**At1g14710 ((thale cress) hypothetical protein) in Arabidopsis thaliana**

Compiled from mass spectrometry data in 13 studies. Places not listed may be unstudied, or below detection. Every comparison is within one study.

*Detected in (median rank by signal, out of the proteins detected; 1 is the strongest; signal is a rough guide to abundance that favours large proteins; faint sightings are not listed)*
- mature pollen: #1600 of 3700 (1 study)
- seedling: #2100 of 5300 (4 studies, 1300 to 2800)
- whole plant: #2100 of 4900 (3 studies, 1700 to 2400)
- root: #2400 of 5700 (2 studies, 2200 to 2700)
- shoot: #2600 of 5000 (2 studies, 2500 to 2600)

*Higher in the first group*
- proUBQ10::sfGFP-MfnG (OMY-producing) vs wild type — roots of 14-day-old Arabidopsis thaliana seedlings grown on MS Gelzan plates — 1.5-fold (n=3)
- imbibed (48 h) vs after-ripened seeds, monosomal fraction — seeds of Arabidopsis thaliana accession Col-0 — 6.8-fold (n=3)
- imbibed (48 h) vs after-ripened seeds, monosomal fraction — seeds of Arabidopsis thaliana accession Cvi-0 — 2.4-fold (n=3)
- proUBQ10::sfGFP-MfnG (OMY-producing) vs wild type — shoots of 14-day-old Arabidopsis thaliana seedlings grown on MS Gelzan plates — 1.8-fold (n=3)

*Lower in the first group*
- Cvi-0 vs Col-0, imbibed seeds, monosomal fraction — seeds of Arabidopsis thaliana accession Cvi-0 vs seeds of Arabidopsis thaliana accession Col-0 — 3.8-fold (n=3)
- carbon starvation vs control with carbon — Arabidopsis thaliana Col-0 plants — 7.2-fold (n=4)
- carbon starvation vs control with carbon, in atg5 knockout — Arabidopsis thaliana plants — 13-fold (n=4)
- nitrogen starvation vs control with nitrogen, in atg5 knockout — Arabidopsis thaliana plants — 4.7-fold (n=4)
- carbon starvation vs control with carbon, in atg7 knockout — Arabidopsis thaliana plants — 6.1-fold (n=4); this study has 3 more such comparisons

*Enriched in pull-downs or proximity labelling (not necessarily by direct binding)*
- GFP-FREE1 pull-down vs GFP alone — anti-GFP pull-downs from Arabidopsis thaliana seedlings — quantified only in GFP-FREE1 (n=3)
- GFP-AGO1 pull-down vs Col-0 (no GFP) control pull-down, both after 1 h at 37°C — anti-GFP pull-downs from Arabidopsis thaliana seedlings — quantified only in GFP-AGO1 bait (n=4)